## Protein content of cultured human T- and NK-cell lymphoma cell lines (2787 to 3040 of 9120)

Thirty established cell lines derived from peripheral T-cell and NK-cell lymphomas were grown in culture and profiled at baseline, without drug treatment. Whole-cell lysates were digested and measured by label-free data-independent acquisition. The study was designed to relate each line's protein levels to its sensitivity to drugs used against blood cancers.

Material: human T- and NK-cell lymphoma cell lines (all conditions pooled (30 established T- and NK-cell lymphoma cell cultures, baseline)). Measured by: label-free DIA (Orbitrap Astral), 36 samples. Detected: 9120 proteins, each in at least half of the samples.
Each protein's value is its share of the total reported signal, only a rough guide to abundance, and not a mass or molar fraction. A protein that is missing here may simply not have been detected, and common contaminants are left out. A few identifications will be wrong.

Gene	Protein	Share (ppm)	Detected in
SSR3	Translocon-associated protein subunit gamma	46	36/36
NBN	Nibrin	46	36/36
DICER1	Endoribonuclease Dicer	46	36/36
DHX16	Pre-mRNA-splicing factor ATP-dependent RNA helicase DHX16	46	36/36
SPTLC2	Serine palmitoyltransferase 2	46	36/36
EBP	3-beta-hydroxysteroid-Delta(8),Delta(7)-isomerase	46	36/36
NOP9	Nucleolar protein 9	45	36/36
MRPS18A	Large ribosomal subunit protein mL66	45	36/36
AKAP9	A-kinase anchor protein 9	45	36/36
MARS2	Methionine--tRNA ligase, mitochondrial	45	36/36
IGF2BP3	Insulin-like growth factor 2 mRNA-binding protein 3	45	34/36
POLR2I	DNA-directed RNA polymerase II subunit RPB9	45	36/36
ACAD9	Complex I assembly factor ACAD9, mitochondrial	45	36/36
TTC12	Tetratricopeptide repeat protein 12	45	36/36
SPG21	Maspardin	45	36/36
METTL14	N(6)-adenosine-methyltransferase non-catalytic subunit METTL14	45	36/36
SCYL2	SCY1-like protein 2	45	36/36
ASF1A	Histone chaperone ASF1A	45	36/36
INTS1	Integrator complex subunit 1	45	36/36
PPM1B	Protein phosphatase 1B	45	36/36
WDR4	tRNA (guanine-N(7)-)-methyltransferase non-catalytic subunit WDR4	45	36/36
KCMF1	E3 ubiquitin-protein ligase KCMF1	45	36/36
PLCG1	1-phosphatidylinositol 4,5-bisphosphate phosphodiesterase gamma-1	45	36/36
TMED2	Transmembrane emp24 domain-containing protein 2	45	36/36
RER1	Protein RER1	45	36/36
MRPS24	Small ribosomal subunit protein uS3m	45	36/36
MCAT	Malonyl-CoA-acyl carrier protein transacylase, mitochondrial	45	36/36
TSC22D4	TSC22 domain family protein 4	45	36/36
SUGP1	SURP and G-patch domain-containing protein 1	45	36/36
QDPR	Dihydropteridine reductase	45	31/36
C17orf75	Protein Njmu-R1	45	36/36
SAP130	Histone deacetylase complex subunit SAP130	45	36/36
PCID2	PCI domain-containing protein 2	45	36/36
HLA-H	Putative HLA class I histocompatibility antigen, alpha chain H	45	35/36
FXN	Frataxin, mitochondrial	45	36/36
OPTN	Optineurin	45	36/36
BUD13	BUD13 homolog	45	36/36
RABEP1	Rab GTPase-binding effector protein 1	45	36/36
WASH3P/WASH2P	Putative WAS protein family homolog 3	45	36/36
PRORP	Mitochondrial ribonuclease P catalytic subunit	45	36/36
MRPS26	Small ribosomal subunit protein mS26	45	36/36
NUDT19	Acyl-coenzyme A diphosphatase NUDT19	45	35/36
DLGAP4	Disks large-associated protein 4	45	36/36
NAA20	N-alpha-acetyltransferase 20	45	36/36
PLEKHA5	Pleckstrin homology domain-containing family A member 5	45	30/36
LSM3	U6 snRNA-associated Sm-like protein LSm3	45	36/36
TFB1M	Dimethyladenosine transferase 1, mitochondrial	45	36/36
SEPTIN8	Septin-8	45	33/36
MED14	Mediator of RNA polymerase II transcription subunit 14	45	36/36
NOMO2	BOS complex subunit NOMO2	45	36/36
RIOK3	Serine/threonine-protein kinase RIO3	45	36/36
GALK2	N-acetylgalactosamine kinase	45	36/36
POGLUT1	Protein O-glucosyltransferase 1	45	36/36
BRD4	Bromodomain-containing protein 4	45	36/36
AKAP17A	A-kinase anchor protein 17A	45	36/36
CCNA2	Cyclin-A2	45	36/36
LAMTOR5	Ragulator complex protein LAMTOR5	44	36/36
DDA1	DET1- and DDB1-associated protein 1	44	36/36
CWC27	Spliceosome-associated protein CWC27 homolog	44	36/36
CPSF4	Cleavage and polyadenylation specificity factor subunit 4	44	36/36
WASHC2A	WASH complex subunit 2A	44	36/36
SS18	Protein SSXT	44	36/36
LSG1	Large subunit GTPase 1 homolog	44	36/36
PDLIM1	PDZ and LIM domain protein 1	44	31/36
AP1G2	AP-1 complex subunit gamma-like 2	44	36/36
USP3	Ubiquitin carboxyl-terminal hydrolase 3	44	36/36
USP24	Ubiquitin carboxyl-terminal hydrolase 24	44	36/36
HCCS	Holocytochrome c-type synthase	44	36/36
ADPGK	ADP-dependent glucokinase	44	36/36
SREK1	Splicing regulatory glutamine/lysine-rich protein 1	44	36/36
RBM12B	RNA-binding protein 12B	44	36/36
FNBP4	Formin-binding protein 4	44	36/36
PBRM1	Protein polybromo-1	44	36/36
PARVB	Beta-parvin	44	36/36
EXOC2	Exocyst complex component 2	44	36/36
TBL3	Transducin beta-like protein 3	44	36/36
USP16	Ubiquitin carboxyl-terminal hydrolase 16	44	36/36
GDF9	Growth/differentiation factor 9	44	36/36
SH3GLB2	Endophilin-B2	44	36/36
NCKAP1	Nck-associated protein 1	44	36/36
GCSH	Glycine cleavage system H protein, mitochondrial	44	36/36
MRPL4	Large ribosomal subunit protein uL4m	44	36/36
ABCB8	Mitochondrial potassium channel ATP-binding subunit	44	35/36
NUDT1	Oxidized purine nucleoside triphosphate hydrolase	44	36/36
UTP25	U3 small nucleolar RNA-associated protein 25 homolog	44	36/36
GLA	Alpha-galactosidase A	44	36/36
SP100	Nuclear autoantigen Sp-100	44	36/36
HEBP2	Heme-binding protein 2	44	35/36
COIL	Coilin	44	36/36
GTF3C5	General transcription factor 3C polypeptide 5	44	36/36
PRCP	Lysosomal Pro-X carboxypeptidase	44	36/36
CDYL2	Chromodomain Y-like protein 2	44	33/36
CRNKL1	Crooked neck-like protein 1	44	36/36
VPS51	Vacuolar protein sorting-associated protein 51 homolog	44	36/36
PAXX	Protein PAXX	44	36/36
NDUFA5	NADH dehydrogenase [ubiquinone] 1 alpha subcomplex subunit 5	44	36/36
RANBP9	Ran-binding protein 9	44	36/36
ALKBH5	RNA demethylase ALKBH5	44	36/36
LIMS1	LIM and senescent cell antigen-like-containing domain protein 1	44	36/36
COG7	Conserved oligomeric Golgi complex subunit 7	44	36/36
EIF4E2	Eukaryotic translation initiation factor 4E type 2	44	36/36
POLRMT	DNA-directed RNA polymerase, mitochondrial	44	36/36
CUL5	Cullin-5	43	36/36
DGKA	Diacylglycerol kinase alpha	43	36/36
CD48	CD48 antigen	43	28/36
EIF5A2	Eukaryotic translation initiation factor 5A-2	43	29/36
RRP15	RRP15-like protein	43	36/36
STOM	Stomatin	43	28/36
CHCHD5	Coiled-coil-helix-coiled-coil-helix domain-containing protein 5	43	36/36
POLDIP3	Polymerase delta-interacting protein 3	43	36/36
SARM1	NAD(+) hydrolase SARM1	43	36/36
UPF2	Regulator of nonsense transcripts 2	43	36/36
TDP1	Tyrosyl-DNA phosphodiesterase 1	43	36/36
RAC1	Ras-related C3 botulinum toxin substrate 1	43	36/36
P3H1	Prolyl 3-hydroxylase 1	43	36/36
VPS13C	Intermembrane lipid transfer protein VPS13C	43	36/36
KIFBP	KIF-binding protein	43	36/36
TRMT5	tRNA (guanine(37)-N(1))-methyltransferase	43	36/36
HAUS8	HAUS augmin-like complex subunit 8	43	36/36
RPS6KA1	Ribosomal protein S6 kinase alpha-1	43	36/36
MAP7D1	MAP7 domain-containing protein 1	43	36/36
MMTAG2	Multiple myeloma tumor-associated protein 2	43	36/36
SYNRG	Synergin gamma	43	36/36
KGD4	Alpha-ketoglutarate dehydrogenase component 4	43	36/36
CMC4	Cx9C motif-containing protein 4	43	36/36
ITPK1	Inositol-tetrakisphosphate 1-kinase	43	36/36
ACBD6	Acyl-CoA-binding domain-containing protein 6	43	36/36
RB1	Retinoblastoma-associated protein	43	36/36
PIP4K2B	Phosphatidylinositol 5-phosphate 4-kinase type-2 beta	43	36/36
PIK3CD	Phosphatidylinositol 4,5-bisphosphate 3-kinase catalytic subunit delta isoform	43	35/36
GPSM3	G-protein-signaling modulator 3	43	36/36
GTPBP10	GTP-binding protein 10	43	36/36
STAU2	Double-stranded RNA-binding protein Staufen homolog 2	43	36/36
ABHD11	sn-1-specific diacylglycerol lipase ABHD11	43	36/36
HCFC2	Host cell factor 2	43	36/36
MRPS9	Small ribosomal subunit protein uS9m	43	36/36
SAFB	Scaffold attachment factor B1	43	36/36
THEM6	Protein THEM6	43	35/36
GOLPH3	Golgi phosphoprotein 3	43	36/36
UTP15	U3 small nucleolar RNA-associated protein 15 homolog	43	36/36
PREPL	Prolyl endopeptidase-like	42	36/36
MED1	Mediator of RNA polymerase II transcription subunit 1	42	36/36
SHCBP1	SHC SH2 domain-binding protein 1	42	36/36
FN3KRP	Ketosamine-3-kinase	42	36/36
HLA-DPA1	HLA class II histocompatibility antigen, DP alpha 1 chain	42	34/36
PTPN1	Tyrosine-protein phosphatase non-receptor type 1	42	36/36
C5orf22	UPF0489 protein C5orf22	42	36/36
HGS	Hepatocyte growth factor-regulated tyrosine kinase substrate	42	36/36
ARL8B	ADP-ribosylation factor-like protein 8B	42	36/36
CCNT1	Cyclin-T1	42	36/36
CCDC22	Coiled-coil domain-containing protein 22	42	36/36
ZNG1A	Zinc-regulated GTPase metalloprotein activator 1A	42	36/36
PWP2	Periodic tryptophan protein 2 homolog	42	36/36
FLYWCH2	FLYWCH family member 2	42	36/36
AFG2A	ATPase family gene 2 protein homolog A	42	36/36
RASA2	Ras GTPase-activating protein 2	42	36/36
WDR33	pre-mRNA 3' end processing protein WDR33	42	36/36
SPPL2A	Signal peptide peptidase-like 2A	42	36/36
RFX5	DNA-binding protein RFX5	42	36/36
OAS2	2'-5'-oligoadenylate synthase 2	42	36/36
WDR6	tRNA (34-2'-O)-methyltransferase regulator WDR6	42	36/36
DAXX	Death domain-associated protein 6	42	36/36
PUDP	Pseudouridine-5'-phosphatase	42	34/36
MLEC	Malectin	42	36/36
LZTS1	Leucine zipper putative tumor suppressor 1	42	36/36
LACTB2	Endoribonuclease LACTB2	42	30/36
RPL7L1	Ribosomal protein uL30-like	42	36/36
HSBP1	Heat shock factor-binding protein 1	42	36/36
ITGB1	Integrin beta-1	42	35/36
MZB1	Marginal zone B- and B1-cell-specific protein	42	35/36
MFAP1	Microfibrillar-associated protein 1	42	36/36
SELENOF	Selenoprotein F	42	36/36
LMF2	Lipase maturation factor 2	42	36/36
RPS6KB1	Ribosomal protein S6 kinase beta-1	42	36/36
METTL2A	tRNA N(3)-cytidine methyltransferase METTL2A	42	36/36
IREB2	Iron-responsive element-binding protein 2	42	36/36
COG8	Conserved oligomeric Golgi complex subunit 8	42	36/36
RBM15	RNA-binding protein 15	42	36/36
TMED7	Transmembrane emp24 domain-containing protein 7	42	36/36
DENND4A	C-myc promoter-binding protein	42	36/36
EEF1AKMT4	EEF1A lysine methyltransferase 4	42	36/36
TRADD	Tumor necrosis factor receptor type 1-associated DEATH domain protein	42	36/36
MRPS12	Small ribosomal subunit protein uS12m	42	36/36
WASHC5	WASH complex subunit 5	41	36/36
MRPL58	Large ribosomal subunit protein mL62	41	36/36
URI1	Unconventional prefoldin RPB5 interactor 1	41	36/36
C8orf82	UPF0598 protein C8orf82	41	36/36
NDUFAF3	NADH dehydrogenase [ubiquinone] 1 alpha subcomplex assembly factor 3	41	36/36
ETNK1	Ethanolamine kinase 1	41	36/36
IRF2BP2	Interferon regulatory factor 2-binding protein 2	41	36/36
CERT1	Ceramide transfer protein	41	36/36
USP19	Ubiquitin carboxyl-terminal hydrolase 19	41	36/36
EML5	Echinoderm microtubule-associated protein-like 5	41	36/36
DTX3L	E3 ubiquitin-protein ligase DTX3L	41	36/36
TRA2A	Transformer-2 protein homolog alpha	41	36/36
BOLA3	BolA-like protein 3	41	36/36
IBA57	Iron-sulfur cluster assembly factor IBA57, mitochondrial	41	36/36
MED16	Mediator of RNA polymerase II transcription subunit 16	41	36/36
SH2D2A	SH2 domain-containing protein 2A	41	36/36
SCCPDH	Saccharopine dehydrogenase-like oxidoreductase	41	34/36
BNIP1	Vesicle transport protein SEC20	41	36/36
ALG5	Dolichyl-phosphate beta-glucosyltransferase	41	36/36
GPATCH8	G patch domain-containing protein 8	41	36/36
SEC24A	Protein transport protein Sec24A	41	36/36
TGFB1	Transforming growth factor beta-1 proprotein	41	36/36
COQ8A	Atypical kinase COQ8A, mitochondrial	41	36/36
DYNLT1	Dynein light chain Tctex-type 1	41	36/36
COA4	Cytochrome c oxidase assembly factor 4 homolog, mitochondrial	41	36/36
BCL10	B-cell lymphoma/leukemia 10	41	36/36
THOC5	THO complex subunit 5	41	36/36
MSI2	RNA-binding protein Musashi homolog 2	41	36/36
GEMIN2	Gem-associated protein 2	41	36/36
PUM2	Pumilio homolog 2	41	36/36
JMJD6	Bifunctional arginine demethylase and lysyl-hydroxylase JMJD6	41	36/36
MDC1	Mediator of DNA damage checkpoint protein 1	41	36/36
ZC3H7B	Zinc finger CCCH domain-containing protein 7B	41	36/36
CCDC43	Coiled-coil domain-containing protein 43	41	36/36
VAPB	Vesicle-associated membrane protein-associated protein B/C	41	36/36
C2orf49	Ashwin	41	36/36
FADD	FAS-associated death domain protein	41	36/36
BRCC3	Lys-63-specific deubiquitinase BRCC36	41	36/36
TCAF2	TRPM8 channel-associated factor 2	41	36/36
LIN7C	Protein lin-7 homolog C	41	36/36
NDUFS2	NADH dehydrogenase [ubiquinone] iron-sulfur protein 2, mitochondrial	41	36/36
GTF3C1	General transcription factor 3C polypeptide 1	41	36/36
METTL16	RNA N(6)-adenosine-methyltransferase METTL16	41	36/36
QTRT1	Queuine tRNA-ribosyltransferase catalytic subunit 1	40	36/36
TSEN34	tRNA-splicing endonuclease subunit Sen34	40	36/36
TJP2	Tight junction protein 2	40	36/36
MRPL10	Large ribosomal subunit protein uL10m	40	36/36
SULT1A1	Sulfotransferase 1A1	40	36/36
MED4	Mediator of RNA polymerase II transcription subunit 4	40	36/36
HLA-DQA2	HLA class II histocompatibility antigen, DQ alpha 2 chain	40	36/36
TAB1	TGF-beta-activated kinase 1 and MAP3K7-binding protein 1	40	36/36
UQCC2	Ubiquinol-cytochrome c reductase complex assembly factor 2	40	36/36
TRMT61A	tRNA (adenine(58)-N(1))-methyltransferase catalytic subunit TRMT61A	40	36/36
TTI1	TELO2-interacting protein 1 homolog	40	36/36
PPIP5K2	Inositol hexakisphosphate and diphosphoinositol-pentakisphosphate kinase 2	40	36/36
TRAPPC5	Trafficking protein particle complex subunit 5	40	36/36
MRTFB	Myocardin-related transcription factor B	40	36/36
CYB5B	Cytochrome b5 type B	40	36/36
CLP1	Polyribonucleotide 5'-hydroxyl-kinase Clp1	40	36/36
MACROD1	ADP-ribose glycohydrolase MACROD1	40	36/36
DHCR7	7-dehydrocholesterol reductase	40	36/36
MAPKAPK3	MAP kinase-activated protein kinase 3	40	36/36
UQCRFS1	Cytochrome b-c1 complex subunit Rieske, mitochondrial	40	36/36
RNF214	RING finger protein 214	40	36/36
PTGES2	Prostaglandin E synthase 2	40	36/36
MAPKAPK2	MAP kinase-activated protein kinase 2	40	36/36
AP2A2	AP-2 complex subunit alpha-2	40	36/36
ATF7IP	Activating transcription factor 7-interacting protein 1	40	36/36
C11orf68	UPF0696 protein C11orf68	40	36/36
ZFAND1	AN1-type zinc finger protein 1	40	36/36
SKA1	SKA complex subunit 1	40	36/36